Polar metabolite changes in mouse mid small intestine contents after 24 h oral amoxicillin

Mice drank water containing amoxicillin, a beta-lactam antibiotic that blocks bacterial cell-wall synthesis, or plain vehicle for 24 hours. Contents of the mid small intestine were then profiled for polar metabolites by HILIC LC-MS/MS. Changes here reflect loss of resident bacteria as well as any direct effect of the drug on the host.

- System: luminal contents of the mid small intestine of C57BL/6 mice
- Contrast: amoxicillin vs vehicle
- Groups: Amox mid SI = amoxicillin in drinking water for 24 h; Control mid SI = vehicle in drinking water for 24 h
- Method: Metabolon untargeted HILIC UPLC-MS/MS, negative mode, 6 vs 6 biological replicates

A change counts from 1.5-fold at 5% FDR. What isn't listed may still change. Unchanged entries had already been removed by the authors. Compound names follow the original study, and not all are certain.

Of 105 compounds compared, 5 were higher and 7 lower in “Amox mid SI” than in “Control mid SI”.

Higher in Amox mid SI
- N-Glycolylneuraminic acid; 4.3×, 6/6 agree
- Caffeic acid sulfate; 3.4×, 6/6 agree
- Ascorbic acid 2-sulfate; 2.8×, 6/6 agree
- Orotic acid; 2.8×, 6/6 agree
- Ascorbic acid 3-sulfate (tentative); 2.3×, 6/6 agree

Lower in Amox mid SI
- N-Acetylglucosamine 1-phosphate; 11×, 6/6 agree
- N-Carbamoylaspartic acid; 9.5×, 6/6 agree
- 3'-UMP; 8×, 6/6 agree
- 3,5-Dihydroxyphenylpropionic acid; 4.5×, 6/6 agree
- 2-Hydroxyisovaleric acid; 3.7×, 6/6 agree
- Lactic acid; 3.4×, 6/6 agree
- Fumaric acid; 2.9×, 6/6 agree

The largest drops are in bacterial biosynthetic intermediates, N-acetylglucosamine 1-phosphate for cell-wall synthesis and N-carbamoylaspartic acid for pyrimidine synthesis; lactic acid also falls, in keeping with fewer lactic acid bacteria. N-glycolylneuraminic acid, a host mucin sialic acid that bacteria normally release and consume, rises.